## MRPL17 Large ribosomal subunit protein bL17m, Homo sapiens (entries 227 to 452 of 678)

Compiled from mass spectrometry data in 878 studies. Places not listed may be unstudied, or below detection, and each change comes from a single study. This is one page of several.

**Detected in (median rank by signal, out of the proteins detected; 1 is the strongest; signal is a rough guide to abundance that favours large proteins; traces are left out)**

• cervical squamous cell carcinoma cells; rank 2400 of 6300 (1 study)
• dermal microvascular endothelial cells; rank 2400 of 6700 (2 studies, 1300 to 3500)
• NCI-H2030 cells; rank 2200 of 5600 (2 studies, 1600 to 2900)
• right atrium; rank 2200 of 5200 (2 studies, 1900 to 2400)
• RKO cells; rank 2500 of 7000 (5 studies, 1500 to 3800)
• SK-N-SH cells (Homo sapiens with Severe acute respiratory syndrome coronavirus 2); rank 2000 of 4600 (1 study)
• HAP1 cells; rank 2500 of 7100 (9 studies, middle half 1800 to 3400)
• HCC1937 cells; rank 1900 of 4100 (1 study)
• colorectal tumor; rank 2400 of 6100 (3 studies, 1900 to 3000)
• RMG-1 cells; rank 1500 of 2500 (1 study)
• CD8+ CAR-T cells; rank 2400 of 6400 (1 study)
• SIG-M5 cells; rank 2300 of 5800 (1 study)
• differentiated neurons; rank 1700 of 3200 (1 study)
• diffuse intrinsic pontine glioma cells; rank 1800 of 3300 (1 study)
• CuFi-5 cells; rank 1900 of 3700 (1 study)
• ERα-CALUX cells; rank 2100 of 4700 (1 study)
• iPSC-derived midbrain dopaminergic neurons; rank 2500 of 6800 (2 studies, 1200 to 3800)
• A549 cells (Homo sapiens with Influenza B virus); rank 2200 of 5300 (1 study)
• PNT1A cells; rank 2200 of 5300 (1 study)
• SK-N-BE(2) cells (Homo sapiens with Human alphaherpesvirus 3); rank 2300 of 5600 (1 study)
• HEL cells; rank 2300 of 5500 (1 study)
• SGBS preadipocytes; rank 1600 of 2600 (1 study)
• kidney tubular epithelial cells; rank 3000 of 9200 (1 study)
• iPSC-derived neurons; rank 2500 of 6800 (6 studies, 1800 to 3500)
• SNU-C5 cells (Homo sapiens with Escherichia coli); rank 3000 of 9100 (1 study)
• 143B cells; rank 2100 of 4500 (1 study)
• esophagus; rank 2400 of 5900 (2 studies, 1600 to 3200)
• Jurkat cells; rank 2600 of 6800 (11 studies, middle half 2000 to 3300)
• MAST109 cells; rank 2900 of 8700 (1 study)
• HT-1080 cells; rank 2800 of 8200 (3 studies, 1900 to 3600)
• TEX cells; rank 2600 of 6800 (1 study)
• SNU-C5 cells; rank 2800 of 8000 (1 study)
• cerebral organoids; rank 2400 of 6100 (5 studies, 1700 to 4600)
• SaOS-2 cells; rank 2600 of 7000 (1 study)
• brainstem organoids; rank 1700 of 3000 (1 study)
• DU145 cells; rank 2500 of 6200 (2 studies, 2300 to 2600)
• BT-20 cells; rank 2400 of 6000 (2 studies, 1900 to 3000)
• kidney; rank 2100 of 4500 (1 study)
• T47D cells; rank 2100 of 4300 (8 studies, middle half 1700 to 2500)
• MDA-MB-468 cells; rank 2400 of 5600 (5 studies, 1700 to 3700)
• U251 cells; rank 2300 of 5400 (3 studies, 1600 to 2700)
• GAMG cells; rank 2600 of 7000 (2 studies, 2500 to 2800)
• RPTEC/TERT1 cells; rank 2000 of 4000 (1 study)
• MOLM-13 cells; rank 2400 of 5800 (3 studies, 1100 to 2900)
• colon; rank 2100 of 4600 (4 studies, 2100 to 2400)
• epidermis; rank 1600 of 2600 (1 study)
• BT-549 cells; rank 2700 of 7000 (3 studies, 2400 to 2700)
• kidney cortex; rank 2500 of 6200 (1 study)
• THP-1 macrophages; rank 2400 of 5500 (5 studies, 1800 to 3600)
• T24 cells; rank 2800 of 7700 (2 studies, 2100 to 3500)
• NUGC-4 cells; rank 1500 of 2300 (1 study)
• SU.86.86 cells; rank 2800 of 7900 (1 study)
• VM-Cub-1 cells; rank 1600 of 2400 (1 study)
• Huh7 cells (Homo sapiens with Severe acute respiratory syndrome coronavirus 2); rank 2400 of 5900 (2 studies, 2300 to 2600)
• 293T cells (Homo sapiens with Severe acute respiratory syndrome coronavirus 2); rank 2800 of 7600 (1 study)
• Calu-3 cells (Homo sapiens with Severe acute respiratory syndrome coronavirus 2); rank 2800 of 7400 (4 studies, 2500 to 4100)
• SQ20B cells; rank 1800 of 3200 (1 study)
• KG-1 cells; rank 2500 of 6000 (1 study)
• urothelial cells (Homo sapiens with BK polyomavirus); rank 2800 of 7500 (1 study)
• SK-N-SH cells; rank 1800 of 3300 (1 study)
• peripheral blood mononuclear cells; rank 2500 of 5900 (2 studies, 2100 to 2900)
• A549-ACE2 cells (Homo sapiens with Severe acute respiratory syndrome coronavirus 2); rank 2400 of 5700 (3 studies, 2000 to 3200)
• OCI-AML3 cells; rank 2100 of 4300 (3 studies, 1900 to 2600)
• OE19 cells; rank 1800 of 3200 (1 study)
• DLD-1 cells; rank 2300 of 5200 (6 studies, 2200 to 3300)
• OCI-Ly1 cells; rank 2900 of 7900 (1 study)
• SK-MEL-239 cells; rank 2200 of 4700 (1 study)
• myotubes; rank 2200 of 4800 (1 study)
• enteroids; rank 2600 of 6300 (1 study)
• EOL-1 cells; rank 2500 of 5900 (1 study)
• breast cell lines; rank 1600 of 2300 (1 study)
• 293T cells; rank 2400 of 5400 (2 studies, 1900 to 2800)
• LGG275 astrocytoma cells; rank 2400 of 5300 (1 study)
• Mast97 cells; rank 3000 of 8700 (1 study)
• BJ-5ta cells; rank 2600 of 6400 (1 study)
• D283 Med cells; rank 3200 of 9600 (1 study)
• pancreatic β-like cell spheroids; rank 1600 of 2400 (1 study)
• A549-ACE2 cells; rank 2500 of 5700 (3 studies, 1800 to 3200)
• hematopoietic stem cells; rank 1900 of 3500 (1 study)
• colorectal cancer organoids; rank 2600 of 6300 (2 studies, 1300 to 3900)
• urothelial cells; rank 2800 of 7500 (1 study)
• left atrium; rank 2400 of 5300 (1 study)
• CD8+ T cells; rank 1800 of 2900 (1 study)
• H4 neuroglioma cells; rank 1900 of 3500 (1 study)
• LPS141 cells; rank 2700 of 6600 (1 study)
• gingival fibroblasts (Homo sapiens with Human alphaherpesvirus 1); rank 2400 of 5200 (1 study)
• kidney tubules; rank 2300 of 5000 (1 study)
• fibroblasts (Homo sapiens with Human betaherpesvirus 5); rank 2800 of 6900 (1 study)
• hepatocytes; rank 2300 of 4800 (4 studies, 1400 to 3100)
• LS1034 cells; rank 3000 of 7900 (1 study)
• SKM-1 cells; rank 2600 of 6000 (1 study)
• LN-229 cells; rank 1800 of 2900 (1 study)
• UM-UC-3 cells; rank 2200 of 4100 (2 studies, 1700 to 2600)
• A375 cells; rank 2600 of 6100 (11 studies, middle half 1900 to 2900)
• Ramos cells; rank 2700 of 6600 (3 studies, 2300 to 4600)
• iPSC-derived cardiac cells; rank 2800 of 6800 (1 study)
• bile duct; rank 2300 of 4600 (1 study)
• IMR-90 cells; rank 2900 of 7500 (1 study)
• lung; rank 3200 of 8800 (3 studies, 2200 to 4600)
• double-positive cells; rank 2600 of 5800 (1 study)
• H1792 cells; rank 1800 of 2900 (1 study)
• endothelial cells; rank 1800 of 2700 (2 studies, 560 to 3000)
• glioblastoma cells; rank 2700 of 6400 (5 studies, 2100 to 3800)
• oral squamous cell carcinoma; rank 2300 of 4600 (1 study)
• NB4 cells; rank 2400 of 4900 (2 studies, 2000 to 2700)
• embryoid bodies; rank 2900 of 7200 (1 study)
• pluripotent stem cells; rank 2600 of 5600 (1 study)
• Ishikawa cells; rank 2800 of 6800 (1 study)
• MO3.13 cells; rank 1900 of 3100 (1 study)
• skeletal muscle; rank 2100 of 3600 (4 studies, 1300 to 2500)
• myocardium; rank 1800 of 2800 (1 study)
• epidermis of skin equivalent; rank 2100 of 3700 (1 study)
• MM6 cells; rank 2700 of 5900 (1 study)
• H9 embryonic stem cells; rank 2300 of 4600 (1 study)
• HBEC3-KT cells; rank 2400 of 4600 (1 study)
• NCI-H929 cells; rank 3200 of 8500 (1 study)
• T cells; rank 2500 of 5100 (3 studies, 1800 to 2800)
• HPDE cells; rank 1700 of 2500 (1 study)
• kidney tubulointerstitium; rank 2900 of 6800 (1 study)
• mesangial cells; rank 2900 of 6800 (1 study)
• neurons; rank 2600 of 5800 (1 study)
• exocrine pancreas; rank 2700 of 5800 (2 studies, 2300 to 3000)
• medulloblastoma; rank 3100 of 7700 (2 studies, 2100 to 4000)
• Mono-Mac-6 cells; rank 2700 of 6000 (1 study)
• A375R cells; rank 2600 of 5600 (1 study)
• neuroepithelial stem cells; rank 2000 of 3200 (1 study)
• MDA-MB-231 cells; rank 2600 of 5600 (25 studies, middle half 2000 to 2800)
• H1975 cells; rank 1900 of 3000 (1 study)
• OCI-AML5 cells; rank 2700 of 5900 (1 study)
• GP2d cells; rank 2800 of 6200 (1 study)
• limbal epithelial stem cells; rank 2300 of 4100 (1 study)
• fibroblasts; rank 2900 of 6800 (5 studies, 1300 to 4100)
• SK-BR-3 cells; rank 2600 of 5600 (3 studies, 2000 to 3100)
• NBL-S cells; rank 2200 of 3900 (1 study)
• cardiac organoids; rank 2600 of 5200 (2 studies, 2100 to 3000)
• Huh7 cells (Homo sapiens with MERS coronavirus); rank 2900 of 6900 (1 study)
• KG-1a cells; rank 2700 of 6000 (1 study)
• SK-N-SH cells (Homo sapiens with West Nile virus); rank 2000 of 3200 (1 study)
• PSN1 cells; rank 3400 of 8900 (1 study)
• coronary artery smooth muscle cells; rank 2300 of 4000 (1 study)
• MRC-5 cells (Homo sapiens with Simian adenovirus Y25 with Severe acute respiratory syndrome coronavirus 2); rank 2700 of 5900 (1 study)
• HMC3 cells; rank 3200 of 8100 (2 studies, 780 to 5600)
• pancreas; rank 2800 of 6200 (3 studies, 780 to 2900)
• HEL92.1.7 cells; rank 2700 of 5800 (1 study)
• thoracic aorta; rank 3000 of 6800 (1 study)
• HFFF2 cells; rank 2900 of 6700 (1 study)
• iPSC-derived microglia; rank 3000 of 6700 (2 studies, 2000 to 3900)
• KCNR cells; rank 3400 of 8700 (1 study)
• Caco-2 cells; rank 2600 of 5200 (3 studies, 1800 to 2800)
• AML blasts; rank 2800 of 5800 (2 studies, 2200 to 3400)
• OMM2.5 cells; rank 2100 of 3400 (1 study)
• HaCaT cells (Homo sapiens with Human alphaherpesvirus 1); rank 2800 of 5800 (1 study)
• HFFF2 cells (Homo sapiens with Human betaherpesvirus 5); rank 3000 of 6800 (1 study)
• JSQ-3 cells; rank 2100 of 3300 (1 study)
• HEK293T cells (Homo sapiens with Severe acute respiratory syndrome coronavirus 2); rank 2700 of 5200 (1 study)
• liver metastasis; rank 3100 of 7000 (1 study)
• RS4;11 cells; rank 2800 of 5800 (1 study)
• telencephalic organoids; rank 2800 of 5900 (1 study)
• renal proximal tubular epithelial cells; rank 3200 of 7500 (1 study)
• C3A cells; rank 2200 of 3400 (1 study)
• mesenchymal stem cells; rank 3100 of 7200 (2 studies, 2900 to 3400)
• A-498 cells; rank 2700 of 5300 (2 studies, 2300 to 3100)
• Caco-2 cells (Homo sapiens with Severe acute respiratory syndrome coronavirus 2); rank 2600 of 5100 (4 studies, 1700 to 3200)
• cancer-associated fibroblasts; rank 3000 of 6700 (2 studies, 2300 to 3700)
• hepatic stellate cells; rank 3000 of 6400 (1 study)
• AsPC-1 cells; rank 2300 of 4000 (1 study)
• iPSC-derived podocytes; rank 2200 of 3400 (1 study)
• glioma stem cells; rank 3100 of 7000 (1 study)
• MRC-5 cells; rank 2900 of 5900 (1 study)
• pancreatic neuroendocrine neoplasm; rank 3100 of 7000 (1 study)
• SK-N-SH cells (Homo sapiens with Japanese encephalitis virus); rank 2100 of 3200 (1 study)
• A549 cells (Homo sapiens with Severe acute respiratory syndrome coronavirus 2); rank 2400 of 4100 (4 studies, 1700 to 2900)
• dermal lymphatic endothelial cells; rank 2600 of 4600 (1 study)
• glioblastoma stem cells; rank 2200 of 3400 (1 study)
• tumor; rank 3000 of 6200 (1 study)
• H226 cells; rank 2100 of 3100 (1 study)
• KMS-34 cells; rank 2600 of 4700 (1 study)
• SUM159PT cells; rank 2800 of 5600 (5 studies, 2100 to 4000)
• frontal cortex; rank 2800 of 5500 (2 studies, 2200 to 3400)
• OCI-AML2 cells; rank 3000 of 6100 (1 study)
• THP-1 cells (Homo sapiens with Semliki Forest virus); rank 2700 of 4900 (1 study)
• skin; rank 2700 of 5000 (2 studies, 2600 to 2800)
• ARPE-19 cells; rank 3100 of 6600 (2 studies, 2200 to 4000)
• N/TERT keratinocytes; rank 2600 of 4700 (1 study)
• peripheral blood AML blasts; rank 2900 of 5500 (1 study)
• KYSE-270 cells; rank 3500 of 8300 (1 study)
• renal proximal tubular epithelial cells (Homo sapiens with BK polyomavirus); rank 3300 of 7500 (1 study)
• iPSC-derived astrocytes (Homo sapiens with JC polyomavirus); rank 3300 of 7600 (1 study)
• A549-hACE2 cells; rank 3200 of 6700 (1 study)
• ML-2 cells; rank 2900 of 5800 (1 study)
• NLF cells; rank 2300 of 3600 (1 study)
• AC16 cells; rank 3100 of 6500 (2 studies, 3000 to 3200)
• meninges; rank 2200 of 3100 (1 study)
• RPE1 cells; rank 2400 of 3800 (4 studies, 1100 to 3200)
• AMO-1 cells; rank 2400 of 3900 (2 studies, 1400 to 3500)
• RCC4 cells; rank 3100 of 6300 (1 study)
• A549-hACE2 cells (Homo sapiens with Severe acute respiratory syndrome coronavirus 2); rank 3200 of 6700 (1 study)
• T2 cells; rank 2700 of 4700 (1 study)
• liver; rank 2700 of 4800 (7 studies, 1600 to 3900)
• HepAD38 cells; rank 2600 of 4400 (1 study)
• A549 cells (Homo sapiens with Simian adenovirus Y25 with Severe acute respiratory syndrome coronavirus 2); rank 3200 of 6400 (1 study)
• LX-2 cells; rank 3400 of 7300 (2 studies, 3100 to 3600)
• THP-1 macrophages (Homo sapiens with Vaccinia virus); rank 3400 of 7200 (1 study)
• bronchoalveolar lavage fluid; rank 2700 of 4600 (1 study)
• urothelial tumoroids; rank 2500 of 3800 (1 study)
• PL-21 cells; rank 3000 of 5700 (1 study)
• U1 cells (Homo sapiens with Human immunodeficiency virus 1); rank 3200 of 6400 (1 study)
• breast; rank 3200 of 6600 (2 studies, 3100 to 3300)
• pancreatic cancer cell lines; rank 2400 of 3500 (1 study)
• RC-K8 cells; rank 3500 of 7800 (1 study)
• foreskin fibroblasts; rank 3400 of 7200 (1 study)
• hESC-derived organoids; rank 3400 of 7200 (1 study)
• CD34+ hematopoietic stem/progenitor cells; rank 3400 of 7000 (1 study)
• organotypic epidermis; rank 3300 of 6700 (1 study)
• HFFF-TERT fibroblasts (Homo sapiens with human cytomegalovirus); rank 3100 of 5800 (1 study)
• intestinal epithelial cell monolayers; rank 3000 of 5500 (1 study)
• pancreatic stellate cells; rank 2600 of 4200 (1 study)
• UT-7 cells; rank 3100 of 5900 (1 study)
• A431/CCKBR cells; rank 2400 of 3500 (1 study)
• neuroblastoma cells; rank 2500 of 3800 (1 study)
• SKOV3-IP1 cells; rank 3200 of 6300 (1 study)
• 1BR3-hTERT cells; rank 3500 of 7400 (1 study)
• Flp-In T-REx 293 cells; rank 3700 of 8300 (1 study)
• induced regulatory T cells; rank 2400 of 3500 (1 study)
• iPSC-derived midbrain progenitor cells; rank 3300 of 6700 (1 study)
• HK-2 cells; rank 2800 of 4600 (2 studies)